INTS11 (Integrator complex subunit 11) in Homo sapiens [Q5TA45] (entries 1 to 195 of 391)

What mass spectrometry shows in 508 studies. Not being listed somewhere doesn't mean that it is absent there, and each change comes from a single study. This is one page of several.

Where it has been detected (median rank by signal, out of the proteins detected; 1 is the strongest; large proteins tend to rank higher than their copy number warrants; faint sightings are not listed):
• Ewing sarcoma cells [#1600 of 7300 (1 study)]
• blastocyst [#1600 of 5800 (1 study)]
• ventricular zone [#1100 of 2600 (1 study)]
• cortical plate [#1100 of 2600 (1 study)]
• NCI-H660 cells [#2200 of 9500 (1 study)]
• Flp-In T-REx 293 cells [#2100 of 8300 (1 study)]
• sperm [#1700 of 5000 (3 studies, 880 to 2600)]
• lymphoma cell lines [#2300 of 9100 (1 study)]
• KM12C cells [#2000 of 6800 (1 study)]
• melanoma cells [#2200 of 7400 (1 study)]
• skin tumor [#2000 of 6500 (1 study)]
• PSN1 cells [#2400 of 8900 (1 study)]
• CD4+ T cells [#2200 of 7700 (2 studies, 1900 to 2500)]
• MelJuSo cells [#2100 of 6700 (1 study)]
• MOLM-13 cells [#2100 of 6600 (2 studies, 1900 to 2400)]
• N/TERT-1 keratinocytes [#2200 of 6900 (1 study)]
• OVCAR-3 cells [#2500 of 8700 (2 studies, 2400 to 2500)]
• iPSC-derived endothelial cells [#2200 of 6700 (1 study)]
• Mast97 cells [#2500 of 8700 (1 study)]
• cultured breast cell line [#2300 of 6900 (1 study)]
• HL-60 cells [#2100 of 5700 (3 studies, 1700 to 3300)]
• SK-MEL-2 cells [#2200 of 6600 (1 study)]
• medulloblastoma tumor [#2500 of 8300 (1 study)]
• germinal vesicle oocytes [#2100 of 6000 (1 study)]
• trophectoderm-like cells [#2600 of 8600 (1 study)]
• KYSE-270 cells [#2500 of 8300 (1 study)]
• A2780 cells [#2400 of 7300 (3 studies, 2200 to 3300)]
• KM12SM cells [#2300 of 6700 (1 study)]
• MAST109 cells [#2600 of 8700 (1 study)]
• KM12 cells [#2100 of 5500 (2 studies, 1300 to 2900)]
• patient-derived tumoroids [#2300 of 6600 (1 study)]
• LNCaP cells [#2300 of 6400 (4 studies, 2200 to 4200)]
• HT-29 cells [#2700 of 8300 (4 studies, 2500 to 3600)]
• KCNR cells [#2700 of 8700 (1 study)]
• neural stem cells [#2700 of 8400 (2 studies, 2300 to 3100)]
• MEG-01 cells [#2500 of 7300 (2 studies, 1800 to 3200)]
• soleus muscle [#2300 of 5800 (1 study)]
• GSC456 glioblastoma stem cells [#2500 of 7000 (1 study)]
• brain [#2400 of 6300 (1 study)]
• cervical squamous cell carcinoma cells [#2400 of 6300 (1 study)]
• NCI-H23 cells [#2300 of 6100 (2 studies, 2300 to 2400)]
• HUVEC [#2800 of 8500 (3 studies, 1700 to 3800)]
• pluripotent stem cells [#2300 of 5600 (1 study)]
• HMy2.C1R cells [#2700 of 7700 (1 study)]
• JeKo-1 cells [#2300 of 5500 (1 study)]
• GP2d cells [#2600 of 6700 (1 study)]
• NIH:OVCAR-3 cells [#2200 of 4900 (1 study)]
• SEM cells [#2800 of 8100 (1 study)]
• induced pluripotent stem cells [#2800 of 7800 (13 studies, middle half 2400 to 3700)]
• SNU-C5 cells (Homo sapiens with Escherichia coli) [#3000 of 9100 (1 study)]
• granulosa cells [#2400 of 5700 (1 study)]
• SW480 cells [#2800 of 7400 (6 studies, 2100 to 3200)]
• PC-3 cells [#2700 of 6900 (5 studies, 2400 to 4400)]
• K562 cells [#2500 of 6200 (20 studies, middle half 2100 to 3000)]
• liver spheroids [#2500 of 5900 (1 study)]
• MFM223 and MDA-MB-231 cells [#2700 of 6900 (1 study)]
• HAP1 cells [#2800 of 7100 (9 studies, middle half 1900 to 3400)]
• neural progenitor cells [#2800 of 7300 (3 studies, 2300 to 3400)]
• TEX cells [#2700 of 6800 (1 study)]
• MCF10A cells [#2800 of 7200 (5 studies, 1900 to 3500)]
• T24 cells [#2900 of 7700 (2 studies)]
• SNU-C5 cells [#2900 of 8000 (1 study)]
• SH-SY5Y cells [#2900 of 7500 (11 studies, middle half 2000 to 3500)]
• hESC-derived organoids [#2800 of 7200 (1 study)]
• pancreas [#2400 of 5400 (2 studies, 1800 to 3100)]
• giant cell tumor of bone cells [#2800 of 7000 (1 study)]
• EGI-1 cells [#2500 of 5800 (1 study)]
• TIG-3 cells [#2700 of 6700 (1 study)]
• BE(2)-C cells [#2900 of 7400 (1 study)]
• SW620 cells [#2800 of 6800 (3 studies, 2600 to 3400)]
• HT-1080 cells [#3100 of 8200 (3 studies, 2900 to 3200)]
• MCF-7 cells [#2800 of 6900 (14 studies, middle half 2500 to 3600)]
• LX-2 cells [#2900 of 7300 (2 studies, 2300 to 3500)]
• BT-474 cells [#2700 of 6100 (3 studies, 2100 to 2700)]
• colon organoids [#3000 of 7500 (1 study)]
• cerebral organoids [#2900 of 7200 (4 studies, 2300 to 5000)]
• D283 Med cells [#3400 of 9600 (1 study)]
• 2-cell embryo [#2700 of 6100 (1 study)]
• SW1463 cells [#3200 of 8600 (1 study)]
• pelvis bone marrow [#2600 of 5500 (1 study)]
• MDA-MB-415 cells [#2200 of 4000 (1 study)]
• U2OS cells [#3000 of 7500 (8 studies, middle half 2600 to 3600)]
• THP-1 macrophages (Homo sapiens with Vaccinia virus) [#3000 of 7200 (1 study)]
• Huh7 cells (Homo sapiens with MERS coronavirus) [#2900 of 6900 (1 study)]
• RD cells [#3100 of 7700 (2 studies, 2900 to 3200)]
• CD34+ hematopoietic stem/progenitor cells [#2900 of 7000 (1 study)]
• OV81.2 cells [#3000 of 7200 (1 study)]
• HCT116 cells [#2900 of 6700 (18 studies, middle half 2600 to 3300)]
• chronic lymphocytic leukemia cells [#2300 of 4000 (2 studies, 2100 to 2400)]
• HCT-15 cells [#2700 of 5900 (2 studies, 1100 to 4400)]
• MEL202 R625G-DEG cells [#3200 of 7900 (1 study)]
• T-ALL cells [#3100 of 7500 (1 study)]
• iPSC-derived neuronal cells [#3200 of 7600 (1 study)]
• prostate cancer cells [#3300 of 8400 (2 studies, 2700 to 3900)]
• CD4+ CAR-T cells [#2600 of 5100 (1 study)]
• medulloblastoma [#3200 of 7700 (2 studies, 2400 to 3900)]
• Jurkat cells [#3100 of 7100 (10 studies, middle half 2700 to 3600)]
• renal proximal tubular epithelial cells [#3100 of 7500 (1 study)]
• colon cancer cells [#2800 of 6100 (1 study)]
• T47D cells [#2800 of 5700 (2 studies, 2400 to 3100)]
• bladder cancer cell lines [#2500 of 4900 (1 study)]
• A549 cells (Homo sapiens with Simian adenovirus Y25 with Severe acute respiratory syndrome coronavirus 2) [#2900 of 6400 (1 study)]
• SK-MEL-28 cells [#3800 of 11000 (1 study)]
• articular chondrocytes [#3100 of 7200 (1 study)]
• embryonic stem cells [#3100 of 7200 (5 studies, 2700 to 4700)]
• 22Rv1 cells [#2900 of 6300 (4 studies, 2100 to 3600)]
• PEO1 cells [#2900 of 6300 (1 study)]
• HaCaT cells [#3400 of 8400 (3 studies, 2600 to 4800)]
• CD8+ CAR-T cells [#3000 of 6400 (1 study)]
• T-REx-293 cells [#3500 of 8900 (1 study)]
• T cells [#2500 of 4600 (2 studies, 2300 to 2800)]
• SK-N-BE(2) cells [#3000 of 6600 (2 studies, 2600 to 3400)]
• foreskin fibroblasts [#3500 of 9000 (1 study)]
• renal proximal tubular epithelial cells (Homo sapiens with BK polyomavirus) [#3200 of 7500 (1 study)]
• umbilical vein endothelial cells [#2900 of 5900 (2 studies, 2600 to 3200)]
• MV4-11 cells [#3200 of 7000 (4 studies, 2200 to 3900)]
• SK-N-BE(2) cells (Homo sapiens with Human alphaherpesvirus 3) [#2800 of 5600 (1 study)]
• osteosarcoma cells [#3200 of 7100 (1 study)]
• Merkel cell carcinoma xenograft tumor (Homo sapiens with Mus musculus) [#3900 of 11000 (1 study)]
• fibroblasts (Homo sapiens with Human betaherpesvirus 5) [#3200 of 6900 (1 study)]
• K029A cells [#3100 of 6600 (1 study)]
• SU.86.86 cells [#3400 of 7900 (1 study)]
• HFFF-TERT fibroblasts (Homo sapiens with Human betaherpesvirus 5) [#3200 of 7000 (2 studies, 2300 to 4100)]
• DU145 cells [#3000 of 6200 (2 studies, 2300 to 3800)]
• OCI-Ly1 cells [#3400 of 7900 (1 study)]
• RKO cells [#3000 of 5900 (5 studies, 1500 to 4600)]
• MDA-MB-468 cells [#3200 of 6700 (3 studies, 3000 to 3800)]
• bone marrow plasma cells [#3000 of 5900 (1 study)]
• THP-1 cells [#3000 of 6000 (9 studies, middle half 2500 to 3200)]
• HepG2 cells [#3400 of 7700 (13 studies, middle half 3000 to 3900)]
• NCI-H2030 cells [#3100 of 6200 (1 study)]
• iPSC-derived midbrain progenitor cells [#3200 of 6700 (1 study)]
• UM-UC-3 cells [#2200 of 3100 (1 study)]
• AGS cells [#3100 of 6500 (2 studies, 2700 to 3600)]
• MD55A3 cells [#3400 of 7700 (1 study)]
• NALM-6 cells [#3500 of 8100 (1 study)]
• Ramos cells [#3200 of 6600 (3 studies, 3100 to 3700)]
• adrenal gland [#3300 of 6900 (2 studies, 3100 to 3500)]
• iPSC-derived cardiomyocytes [#3100 of 6200 (3 studies, 3000 to 3200)]
• AML cells [#3000 of 5800 (4 studies, 1600 to 4100)]
• bone marrow mesenchymal stem cells [#3300 of 7100 (1 study)]
• urothelial cells [#3400 of 7500 (1 study)]
• MIA PaCa-2 cells [#3200 of 6500 (6 studies, 2400 to 3700)]
• HEK293 cells [#3400 of 7100 (25 studies, middle half 2900 to 4000)]
• stem cell-derived cerebral organoids [#3000 of 5600 (1 study)]
• A431 cells [#3600 of 8000 (2 studies, 3500 to 3700)]
• urothelial cells (Homo sapiens with BK polyomavirus) [#3500 of 7500 (1 study)]
• AML blasts [#3000 of 5800 (2 studies, 2800 to 3300)]
• HEK293 Flp-In cells [#3700 of 8400 (1 study)]
• SK-MEL-147 cells [#3600 of 8000 (1 study)]
• embryoid bodies [#3400 of 7200 (1 study)]
• valve interstitial cells [#3500 of 7600 (1 study)]
• LPS141 cells [#3300 of 6600 (1 study)]
• pancreatic cancer cells [#3400 of 7000 (2 studies, 2500 to 4300)]
• DAOY cells [#3400 of 7000 (1 study)]
• SUM159PT cells [#3200 of 6000 (4 studies, 1600 to 4400)]
• OCI-AML2 cells [#2700 of 4400 (1 study)]
• induced neurons [#3600 of 7600 (3 studies, 2900 to 4500)]
• A549-ACE2 cells [#3300 of 6300 (1 study)]
• dentate gyrus [#2900 of 4900 (1 study)]
• HEK293T cells [#3500 of 7100 (19 studies, middle half 3000 to 3900)]
• A375 cells [#3300 of 6200 (10 studies, middle half 3100 to 3500)]
• LS180 cells [#4300 of 11000 (1 study)]
• LP-1 cells [#3800 of 8100 (1 study)]
• acute myeloid leukemia cells [#2700 of 4300 (1 study)]
• MDA-MB-231-LM2 cells [#3100 of 5600 (1 study)]
• HCC1937 cells [#2700 of 4100 (1 study)]
• WaGa cells (Homo sapiens with Merkel cell polyomavirus) [#2700 of 4200 (1 study)]
• Huh7 cells (Homo sapiens with SARS coronavirus) [#3400 of 6500 (1 study)]
• Huh7 cells [#3700 of 7500 (8 studies, middle half 2900 to 4100)]
• skin [#3000 of 5000 (2 studies, 2900 to 3100)]
• 1321N1 cells [#4400 of 11000 (1 study)]
• induced hepatocytes [#3300 of 5900 (1 study)]
• JJN-3 cells [#3900 of 8400 (1 study)]
• Flp-In 293 cells [#3700 of 7700 (1 study)]
• iPSC-derived cardiac cells [#3500 of 6800 (1 study)]
• COR-L24 cells [#4000 of 8500 (1 study)]
• A549 cells [#3600 of 7100 (16 studies, middle half 3400 to 4000)]
• SCaBER cells [#3200 of 5400 (1 study)]
• MOLT-4 cells [#3200 of 5600 (2 studies, 3100 to 3400)]
• exocrine pancreas [#3500 of 6700 (1 study)]
• MCF7 and T47D cells [#3700 of 7400 (1 study)]
• colorectal tumor [#3900 of 8000 (2 studies, 3200 to 4600)]
• THP-1 macrophages [#3200 of 5600 (4 studies, 2900 to 3500)]
• LS1034 cells [#3900 of 7900 (1 study)]
• EA.hy926 cells [#3900 of 7900 (2 studies, 3800 to 3900)]
• HMC3 cells [#3900 of 8100 (2 studies, 3500 to 4300)]
• A549 cells (Homo sapiens with Human adenovirus C serotype 5) [#3300 of 5600 (1 study)]
• vertebra bone marrow [#3200 of 5400 (1 study)]
• Ishikawa cells [#3600 of 6800 (1 study)]
• IMR-90 cells [#3800 of 7500 (1 study)]
• A549 cells (Homo sapiens with Influenza A virus) [#4100 of 8800 (2 studies, 3300 to 5000)]
• MDA-MB-231 cells [#3400 of 6000 (14 studies, middle half 2900 to 4000)]
• A673 cells [#3500 of 6300 (1 study)]
• NCI-H929 cells [#4100 of 8500 (1 study)]